== nusA – Transcription termination/antitermination protein NusA in Akkermansia muciniphila ==

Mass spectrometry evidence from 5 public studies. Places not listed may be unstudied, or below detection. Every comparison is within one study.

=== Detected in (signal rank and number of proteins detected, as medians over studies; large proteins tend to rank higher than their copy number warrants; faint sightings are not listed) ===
- cultured cells: #74 of 1400 (3 studies, 31 to 170)
- feces (Mus musculus with Bacteroides caecimuris with Akkermansia muciniphila): #1000 of 3900 (1 study)

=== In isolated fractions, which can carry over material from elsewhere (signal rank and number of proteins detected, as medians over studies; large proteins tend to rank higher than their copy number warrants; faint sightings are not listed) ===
- cultured cells, extracellular vesicles: #69 of 1200 (1 study)
- cultured cells, EV-free supernatant: #220 of 1000 (1 study)

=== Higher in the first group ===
- added Akkermansia muciniphila vs Bacteroides caecimuris alone, in control mice [feces of gnotobiotic mice colonized with Bacteroides caecimuris]: quantified only in wild type, +Akkermansia (n=6)
- added Akkermansia muciniphila vs Bacteroides caecimuris alone, in Hsp60-deleted mice [feces of gnotobiotic mice colonized with Bacteroides caecimuris]: quantified only in Hsp60 deletion, +Akkermansia (n=6)

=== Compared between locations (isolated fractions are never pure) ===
- extracellular vesicles vs EV-free supernatant [secreted fractions of Akkermansia muciniphila culture medium]: 1.8-fold higher (n=3)